== Kinesin-like protein KIF2A (KIF2A) in Gallus gallus ==

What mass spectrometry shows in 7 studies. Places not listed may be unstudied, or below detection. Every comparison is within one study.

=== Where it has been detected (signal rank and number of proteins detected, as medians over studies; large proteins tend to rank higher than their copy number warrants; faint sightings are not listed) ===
  brain; no. 600 of 6300 (1 study)
  bursa of Fabricius (Gallus gallus with Reticuloendotheliosis virus); no. 1100 of 5600 (1 study)
  chondrogenic micromass culture; no. 1300 of 5900 (1 study)
  midbrain; no. 1900 of 5800 (1 study)
  DT40 cells; no. 2500 of 5100 (2 studies, 2300 to 2600)
  DF-1 cells; no. 1900 of 2800 (1 study)
  DF-1 cells (Gallus gallus with Infectious bursal disease virus); no. 2000 of 2900 (1 study)

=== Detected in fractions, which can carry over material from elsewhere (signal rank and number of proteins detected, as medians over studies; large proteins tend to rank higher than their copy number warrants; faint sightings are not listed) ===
  DT40 cells, chromatin; no. 1300 of 5700 (1 study)

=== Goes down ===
  day 15 vs day 1 of chondrogenic culture, in chondrogenic micromass cultures from chicken embryonic limb bud chondroprogenitor cells: 1.8-fold (n=3)